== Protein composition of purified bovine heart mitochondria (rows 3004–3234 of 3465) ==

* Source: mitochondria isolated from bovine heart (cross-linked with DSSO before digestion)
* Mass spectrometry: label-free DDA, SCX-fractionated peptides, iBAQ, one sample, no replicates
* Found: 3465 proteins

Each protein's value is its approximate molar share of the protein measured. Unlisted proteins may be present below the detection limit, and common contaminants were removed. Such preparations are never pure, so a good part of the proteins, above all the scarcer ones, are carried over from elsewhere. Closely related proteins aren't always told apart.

LTA4H (Leukotriene A-4 hydrolase) [Q3SZH7]: 0.44 ppm; GIT2 (GIT ArfGAP 2) [E1BI41]: 0.44 ppm; ATP9A (Phospholipid-transporting ATPase) [A0A3Q1MEY8]: 0.44 ppm; ABHD12 (Lysophosphatidylserine lipase ABHD12) [Q08DW9]: 0.44 ppm; PDLIM3 (PDZ and LIM domain protein 3) [Q3SYZ8]: 0.44 ppm; SDCBP (Syndecan binding protein) [F6QH17]: 0.44 ppm; CD109 (CD109 molecule) [A0A3Q1M849]: 0.44 ppm; ARHGEF17 (Rho guanine nucleotide exchange factor 17) [A0A3Q1MT41]: 0.44 ppm; INF2 (Uncharacterized protein) [G5E5C0]: 0.44 ppm; PAPSS2 (3-phosphoadenosine 5-phosphosulfate synthase 2) [F1N085]: 0.43 ppm; LZTS1 (Leucine zipper tumor suppressor 1) [E1BHA0]: 0.43 ppm; PDCD4 (Programmed cell death 4) [A0A3Q1MZU3]: 0.43 ppm; USP4 (Ubiquitin carboxyl-terminal hydrolase 4) [A6QR55]: 0.43 ppm; VPS36 (Vacuolar protein-sorting-associated protein 36) [A5PK00]: 0.43 ppm; PLEKHA5 (Pleckstrin homology domain containing A5) [A0A3Q1M3Y4]: 0.43 ppm; SET (SET nuclear oncogene) [Q2TBR3]: 0.43 ppm; SMAD4 (Mothers against decapentaplegic homolog 4) [Q1HE26]: 0.43 ppm; LARP4 (La ribonucleoprotein domain family member 4) [F1MHD9]: 0.43 ppm; LSP1 (Lymphocyte-specific protein 1) [Q0P5E0]: 0.43 ppm; ACSL3 (Acyl-CoA synthetase long chain family member 3) [F1MEX9]: 0.43 ppm; PIK3CA (Phosphatidylinositol 4,5-bisphosphate 3-kinase catalytic subunit alpha isoform) [P32871]: 0.42 ppm; CCDC93 (Coiled-coil domain containing 93) [A4IFE0]: 0.42 ppm; SSH3 (Slingshot protein phosphatase 3) [F1MI92]: 0.42 ppm; ACO1 (Cytoplasmic aconitate hydratase) [Q0VCU1]: 0.42 ppm; CASKIN2 (CASK interacting protein 2) [E1BIJ3]: 0.42 ppm; AKAP6 (A-kinase anchoring protein 6) [F1N0Q2]: 0.42 ppm; PPP2R5C (Serine/threonine-protein phosphatase 2A 56 kDa regulatory subunit) [A0A3Q1LY55]: 0.42 ppm; UGP2 (UTP--glucose-1-phosphate uridylyltransferase) [Q07130]: 0.42 ppm; SAFB2 (Scaffold attachment factor B2) [E1BDE7]: 0.42 ppm; BAG6 (BCL2 associated athanogene 6) [F1MY28]: 0.42 ppm.
EIF3M (Eukaryotic translation initiation factor 3 subunit M) [Q3T148]: 0.42 ppm; SRRM2 (CTD domain-containing protein) [A0A3Q1M0D6]: 0.41 ppm; RAB11FIP5 (RAB11 family interacting protein 5) [E1BNE5]: 0.41 ppm; MPP6 (Membrane palmitoylated protein 6) [F1MU05]: 0.41 ppm; LIMA1 (LIM domain and actin binding 1) [E1BDU8]: 0.41 ppm; GOSR1 (Golgi SNAP receptor complex member 1) [Q2TBU3]: 0.41 ppm; LOXL2 (Lysyl oxidase homolog 2) [A6H737]: 0.41 ppm; ACSS2 (Acyl-CoA synthetase short chain family member 2) [A0A3Q1MB37]: 0.41 ppm; CANT1 (Calcium activated nucleotidase 1) [E1BGL5]: 0.41 ppm; MYORG (Uncharacterized protein) [A0A3Q1LLJ8]: 0.41 ppm; ANTXR2 (Anthrax toxin receptor) [Q08DG9]: 0.4 ppm; MTAP (S-methyl-5'-thioadenosine phosphorylase) [Q3MHF7]: 0.4 ppm; GATAD2A (GATA zinc finger domain containing 2A) [A0A3S5ZPD8]: 0.4 ppm; DNAJB12 (DnaJ homolog subfamily B member 12) [Q58DR2]: 0.4 ppm; ALG12 (Mannosyltransferase) [A5PJJ2]: 0.4 ppm; EIF2B4 (Translation initiation factor eIF2B subunit delta) [Q3T058]: 0.4 ppm; SCARF1 (Scavenger receptor class F member 1) [F1ML32]: 0.4 ppm; EXOC5 (Exocyst complex component 5) [A0A3Q1N8M7]: 0.4 ppm; ITSN1 (Intersectin 1) [A0A3Q1LQU1]: 0.4 ppm; CTSF (Cathepsin F) [Q0VCU3]: 0.4 ppm; SEC24B (SEC24 homolog B, COPII coat complex component) [A0A3Q1M9A1]: 0.4 ppm; TTC7B (Tetratricopeptide repeat domain 7B) [A0A3Q1M056]: 0.4 ppm; TBC1D17 (TBC1 domain family member 17) [A0A3Q1LT00]: 0.39 ppm; DNAJC13 (DnaJ heat shock protein family (Hsp40) member C13) [F1MDR7]: 0.39 ppm; RBM15 (RNA binding motif protein 15) [E1BFX6]: 0.39 ppm; VAC14 (Protein VAC14 homolog) [A2VE70]: 0.39 ppm; MAN1A2 (alpha-1,2-Mannosidase) [A0A3Q1MKL3]: 0.39 ppm; POLRMT (DNA-directed RNA polymerase) [E1BCZ0]: 0.39 ppm; AFAP1L1 (Actin filament-associated protein 1-like 1) [A6QQV9]: 0.39 ppm; MRI1 (Methylthioribose-1-phosphate isomerase) [Q2NL31]: 0.39 ppm.
GPT (Alanine aminotransferase 1) [A4IFH5]: 0.39 ppm; PPT1 (Palmitoyl-protein thioesterase 1) [P45478]: 0.39 ppm; XRCC6 (X-ray repair cross complementing 6) [F1MMD5]: 0.38 ppm; GLCE (D-glucuronyl C5-epimerase) [O18756]: 0.38 ppm; EPPK1 (Uncharacterized protein) [A0A3Q1LMV9]: 0.38 ppm; IPO7 (Importin 7) [E1BGE5]: 0.38 ppm; TBCC (Tubulin-specific chaperone C) [Q3SZE9]: 0.38 ppm; DIP2B (Disco interacting protein 2 homolog B) [F1MLE1]: 0.38 ppm; PCSK1N (Proprotein convertase subtilisin/kexin type 1 inhibitor) [F6Q794]: 0.38 ppm; CIAO1 (Probable cytosolic iron-sulfur protein assembly protein CIAO1) [Q32PJ6]: 0.37 ppm; C19H17orf80 (Chromosome 19 C17orf80 homolog) [A0A3Q1LG19]: 0.37 ppm; MARK2 (Non-specific serine/threonine protein kinase) [A0A3Q1LXL0]: 0.37 ppm; RFNG (Beta-1,3-N-acetylglucosaminyltransferase) [F1MQG2]: 0.37 ppm; CPD (Carboxypeptidase D) [E1BLR9]: 0.37 ppm; SEC23IP (SEC23 interacting protein) [E1BKW5]: 0.37 ppm; OGT (TPR_REGION domain-containing protein) [A0A3S5ZPK0]: 0.37 ppm; ARHGEF10L (Rho guanine nucleotide exchange factor 10-like protein) [Q29RM4]: 0.37 ppm; IRGQ (IRG-type G domain-containing protein) [A0A3Q1MAH9]: 0.37 ppm; GAPVD1 (GTPase-activating protein and VPS9 domain-containing protein 1) [A5D794]: 0.37 ppm; SEL1L (SEL1L, ERAD E3 ligase adaptor subunit) [F1MGJ5]: 0.37 ppm; PTPN11 (Tyrosine-protein phosphatase non-receptor type) [F1N339]: 0.37 ppm; ADGRE5 (Adhesion G protein-coupled receptor E5) [Q8SQA4]: 0.37 ppm; EXOC1 (Exocyst complex component 1) [F1MC63]: 0.37 ppm; MSI2 (Uncharacterized protein) [A0A3Q1M5U3]: 0.36 ppm; ADAM9 (ADAM metallopeptidase domain 9) [A0A3Q1M4H2]: 0.36 ppm; CFB (Complement factor B) [P81187]: 0.36 ppm; COL3A1 (Collagen alpha-1(III) chain) [P04258]: 0.36 ppm; LTBP1 (Latent transforming growth factor beta binding protein 1) [F1MJM5]: 0.36 ppm; EIF3B (Eukaryotic translation initiation factor 3 subunit B) [A7MB16]: 0.36 ppm; AHCYL2 (Adenosylhomocysteinase 3) [A6QLP2]: 0.36 ppm.
MOSPD2 (MOSPD2 protein) [A6QQK3]: 0.36 ppm; ACBD5 (Acyl-CoA-binding domain-containing protein 5) [P07106]: 0.36 ppm; PLVAP (Plasmalemma vesicle associated protein) [Q3ZC85]: 0.35 ppm; CLN5 (Bis(monoacylglycero)phosphate synthase CLN5) [Q1ZYR0]: 0.35 ppm; PACS1 (Phosphofurin acidic cluster sorting protein 1) [E1BG62]: 0.35 ppm; CELF1 (CUGBP Elav-like family member 1) [A7MB95]: 0.35 ppm; EFR3B (EFR3 homolog B) [A0A3Q1LHL8]: 0.35 ppm; TNXB (Tenascin XB) [F1MPK6]: 0.35 ppm; HDAC1 (Histone deacetylase 1) [Q32PJ8]: 0.35 ppm; TAOK1 (TAO kinase 1) [E1BJ19]: 0.35 ppm; SEPTIN4 (Septin 4) [A0A3Q1N7J7]: 0.34 ppm; SF3A1 (Splicing factor 3A subunit 1) [A2VDN6]: 0.34 ppm; PLCD3 (Phosphoinositide phospholipase C) [E1BJE0]: 0.34 ppm; STAU1 (Staufen double-stranded RNA binding protein 1) [F1MH34]: 0.34 ppm; GOLGA1 (Golgin A1) [E1BFF9]: 0.34 ppm; AP3D1 (AP-3 complex subunit delta-1) [Q865S1]: 0.34 ppm; ATG16L1 (Autophagy related 16 like 1) [A0A3Q1LZW5]: 0.33 ppm; IPO9 (Importin 9) [G5E567]: 0.33 ppm; GALNT16 (Polypeptide N-acetylgalactosaminyltransferase) [A6QLD9]: 0.33 ppm; PRKD2 (Serine/threonine-protein kinase) [F1MIA2]: 0.33 ppm; RECK (Reversion inducing cysteine rich protein with kazal motifs) [E1BCI6]: 0.33 ppm; NEK9 (NIMA related kinase 9) [F1MM88]: 0.33 ppm; SUGP2 (SURP and G-patch domain containing 2) [A0A3Q1LMP4]: 0.33 ppm; PTPRM (Protein tyrosine phosphatase, receptor type M) [E1BPU9]: 0.33 ppm; CDC42BPA (Non-specific serine/threonine protein kinase) [F1MH45]: 0.33 ppm; PDGFRA (Platelet-derived growth factor receptor alpha) [F1MX49]: 0.33 ppm; OSBPL3 (Oxysterol binding protein like 3) [A0A3Q1M385]: 0.33 ppm; TRIP11 (GRIP domain-containing protein) [F1N4N1]: 0.33 ppm; TNS3 (Tensin 3) [E1BFE8]: 0.33 ppm; CNPY4 (Protein canopy homolog 4) [Q3SWX1]: 0.33 ppm.
P3H3 (Prolyl 3-hydroxylase 3) [E1BBC6]: 0.32 ppm; LOC515333 (Multidrug resistance-associated protein 4) [G3MW12]: 0.32 ppm; WDR37 (WD repeat domain 37) [E1B9V7]: 0.32 ppm; SIAE (Sialic acid acetylesterase) [F1N0F2]: 0.32 ppm; CIAPIN1 (Anamorsin) [Q5EAC7]: 0.32 ppm; VPS33A (Uncharacterized protein) [A0A3Q1MEL9]: 0.32 ppm; PTPN6 (Protein tyrosine phosphatase, non-receptor type 6) [A5D980]: 0.32 ppm; USP47 (Ubiquitin specific peptidase 47) [F1N1Z2]: 0.32 ppm; DUSP23 (DUSP23 protein) [A3KN00]: 0.32 ppm; DIP2C (Disco interacting protein 2 homolog C) [F1MKT7]: 0.32 ppm; RELCH (RAB11 binding and LisH domain, coiled-coil and HEAT repeat containing) [E1BM42]: 0.31 ppm; CSK (Tyrosine-protein kinase CSK) [Q0VBZ0]: 0.31 ppm; GPAM (Glycerol-3-phosphate acyltransferase 1, mitochondrial) [Q5GJ77]: 0.31 ppm; UBR4 (Ubiquitin protein ligase E3 component n-recognin 4) [E1BHT5]: 0.31 ppm; EXOC8 (Exocyst complex component 8) [A4IF89]: 0.31 ppm; HECTD1 (HECT domain E3 ubiquitin protein ligase 1) [A0A3Q1LHC1]: 0.31 ppm; SUPT16H (SPT16 homolog, facilitates chromatin remodeling subunit) [E1BNP8]: 0.31 ppm; TWNK (C26H10ORF2 protein) [A5D7A7]: 0.31 ppm; TICRR (TOPBP1 interacting checkpoint and replication regulator) [E1BPF2]: 0.31 ppm; KANK1 (KN motif and ankyrin repeat domains 1) [A0A3Q1MR91]: 0.3 ppm; FMNL3 (Formin like 3) [E1B718]: 0.3 ppm; MITF (Melanocyte inducing transcription factor) [F1MCS8]: 0.3 ppm; BCLAF1 (BCL2 associated transcription factor 1) [A0A3Q1MP92]: 0.3 ppm; NUP54 (Uncharacterized protein) [Q24K19]: 0.3 ppm; TSC1 (TSC complex subunit 1) [F1MM99]: 0.3 ppm; IQGAP2 (IQ motif containing GTPase activating protein 2) [F1MTR1]: 0.3 ppm; NBAS (Uncharacterized protein) [E1BFA8]: 0.3 ppm; ATXN2L (Ataxin 2 like) [A0A3Q1MAS9]: 0.3 ppm; LPAR1 (Lysophosphatidic acid receptor 1) [Q28031]: 0.3 ppm; ADCY9 (Adenylate cyclase 9) [E1BM79]: 0.3 ppm.
LIPE (Hormone-sensitive lipase) [P16386]: 0.29 ppm; ASB2 (Ankyrin repeat and SOCS box protein 2) [Q3SX45]: 0.29 ppm; LOC515551 (DNA damage inducible 1 homolog 2) [G3MYQ6]: 0.29 ppm; RNF20 (E3 ubiquitin-protein ligase BRE1A) [A2VDP1]: 0.29 ppm; TAOK3 (TAO kinase 3) [E1BHE1]: 0.29 ppm; DAB2IP (DAB2 interacting protein) [A0A3Q1LIQ5]: 0.29 ppm; LARP1 (La ribonucleoprotein domain family member 1) [F1MZU1]: 0.29 ppm; SLC12A4 (Solute carrier family 12 member 4) [E1BCI8]: 0.29 ppm; VGF (Neurosecretory protein VGF) [P86435]: 0.29 ppm; ARHGAP22 (Rho GTPase activating protein 22) [A0A3Q1MEV6]: 0.29 ppm; VAMP4 (Vesicle-associated membrane protein 4) [Q32L97]: 0.29 ppm; CBWD2 (Zn regulated GTPase metalloprotein activator 1) [E1BFK3]: 0.29 ppm; PRORP (Mitochondrial ribonuclease P catalytic subunit) [E1BFB5]: 0.29 ppm; CUL4A (Cullin 4A) [F1N3S4]: 0.28 ppm; HSD17B11 (Hydroxysteroid (17-beta) dehydrogenase 11) [Q2KIS5]: 0.28 ppm; OSBPL9 (Oxysterol-binding protein) [A0A3Q1MKV7]: 0.28 ppm; PRPF40B (Pre-mRNA processing factor 40 homolog B) [E1B703]: 0.28 ppm; NUP214 (Nucleoporin 214) [F1MH31]: 0.28 ppm; PNPLA6 (Patatin like phospholipase domain containing 6) [E1BMJ5]: 0.28 ppm; IDI1 (Isopentenyl-diphosphate Delta-isomerase 1) [Q1LZ95]: 0.28 ppm; SLC20A2 (Sodium-dependent phosphate transporter 2) [A1A4I1]: 0.28 ppm; ITGA2B (ITGA2B protein) [A6QLB3]: 0.27 ppm; PRPF8 (PRPF8 protein) [A7Z025]: 0.27 ppm; CERS4 (Ceramide synthase 4) [Q5E9R6]: 0.27 ppm; DOCK6 (Dedicator of cytokinesis 6) [E1BK77]: 0.27 ppm; VPS18 (VPS18, CORVET/HOPS core subunit) [A0A3Q1LTW9]: 0.27 ppm; PCYT2 (Ethanolamine-phosphate cytidylyltransferase) [Q5EA75]: 0.27 ppm; ITFG1 (Integrin alpha FG-GAP repeat containing 1) [Q2TBX9]: 0.27 ppm; UBAP2 (Ubiquitin associated protein 2) [A0A3Q1M482]: 0.27 ppm; ERBB2 (Receptor protein-tyrosine kinase) [F1MCQ7]: 0.27 ppm.
GRAMD4 (GRAM domain containing 4) [F1MCP7]: 0.27 ppm; TCERG1 (Transcription elongation regulator 1) [F1MKU9]: 0.27 ppm; TNPO3 (Transportin 3) [A0A3Q1MQR5]: 0.27 ppm; MCC (MCC protein) [A4FUX6]: 0.27 ppm; SPRYD7 (SPRY domain-containing protein 7) [Q2T9X3]: 0.27 ppm; DOCK9 (Dedicator of cytokinesis 9) [F1MQ43]: 0.27 ppm; SCFD2 (Sec1 family domain containing 2) [A0JN38]: 0.27 ppm; SEC61A2 (Protein transport protein Sec61 subunit alpha isoform 2) [Q2KHX4]: 0.27 ppm; SNX33 (Sorting nexin) [E1BHK6]: 0.26 ppm; TBCD (Tubulin-specific chaperone D) [A0A3Q1M9V2]: 0.26 ppm; CARS (Cysteinyl-tRNA synthetase) [A4FUC8]: 0.26 ppm; JCAD (Junctional cadherin 5-associated protein) [A2VE02]: 0.26 ppm; PI4KA (Phosphatidylinositol 4-kinase alpha) [O02811]: 0.26 ppm; TRAPPC8 (Uncharacterized protein) [F1MLG3]: 0.26 ppm; CDC5L (Cell division cycle 5-like protein) [Q2KJC1]: 0.26 ppm; ANKRD44 (Ankyrin repeat domain 44) [A0A3Q1MRA4]: 0.26 ppm; CCDC22 (Coiled-coil domain-containing protein 22) [Q1RMI8]: 0.25 ppm; TTC9 (Tetratricopeptide repeat domain 9) [G3MZ59]: 0.25 ppm; TRAF3IP3 (TRAF3 interacting protein 3) [F6RMH4]: 0.25 ppm; IGF1R (Insulin-like growth factor 1 receptor) [Q05688]: 0.25 ppm; CNTN1 (Contactin-1) [Q28106]: 0.25 ppm; POLR2B (DNA-directed RNA polymerase II subunit RPB2) [A5PJW8]: 0.25 ppm; DDX23 (DDX23 protein) [A6QLB2]: 0.25 ppm; KIF13B (Kinesin family member 13B) [A0A3Q1NM85]: 0.25 ppm; NEB (Nebulin) [A0A3Q1MG48]: 0.24 ppm; TCF4 (Transcription factor 4) [F1MXB9]: 0.24 ppm; RNF14 (RBR-type E3 ubiquitin transferase) [A2VDU5]: 0.24 ppm; NUP210 (Nucleoporin 210) [F1MPW7]: 0.24 ppm; VIPAS39 (Spermatogenesis-defective protein 39 homolog) [A5D796]: 0.24 ppm; ATP13A3 (Cation-transporting ATPase) [E1BG26]: 0.24 ppm.
EIF3E (Eukaryotic translation initiation factor 3 subunit E) [Q3T102]: 0.24 ppm; PCNT (Pericentrin) [E1BKZ0]: 0.24 ppm; RBSN (Rabenosyn, RAB effector) [A0A3Q1LK78]: 0.23 ppm; SCAPER (S-phase cyclin A associated protein in the ER) [A0A3Q1M0B5]: 0.23 ppm; PPM1A (Protein phosphatase 1A) [O62829]: 0.23 ppm; TFEB (Transcription factor EB) [F1MX26]: 0.23 ppm; LOC518495 (Apolipoprotein L3-like) [F6QSG5]: 0.23 ppm; PABPC1 (Polyadenylate-binding protein 1) [P61286]: 0.23 ppm; AMPD3 (Adenosine monophosphate deaminase 3) [E1BA23]: 0.23 ppm; TBC1D15 (TBC1 domain family member 15) [A0A3Q1MTW0]: 0.23 ppm; UBE4A (Ubiquitin conjugation factor E4 A) [A5PKG6]: 0.23 ppm; EPB41L4B (Erythrocyte membrane protein band 4.1 like 4B) [F1MD05]: 0.23 ppm; HPX (Hemopexin) [Q3SZV7]: 0.23 ppm; DNAJC10 (DnaJ homolog subfamily C member 10) [F1N151]: 0.23 ppm; GCN1 (GCN1, eIF2 alpha kinase activator homolog) [A0A3Q1N191]: 0.23 ppm; AGO2 (Protein argonaute-2) [Q6QME8]: 0.22 ppm; MKRN2 (Makorin ring finger protein 2) [Q2YDI8]: 0.22 ppm; VPS13C (Vacuolar protein sorting 13 homolog C) [A0A3Q1MYM4]: 0.22 ppm; SF3A2 (Splicing factor 3A subunit 2) [A5PJN8]: 0.22 ppm; COL1A2 (Collagen alpha-2(I) chain) [P02465]: 0.22 ppm; PTK2 (Protein tyrosine kinase 2) [A0A3Q1LMR7]: 0.22 ppm.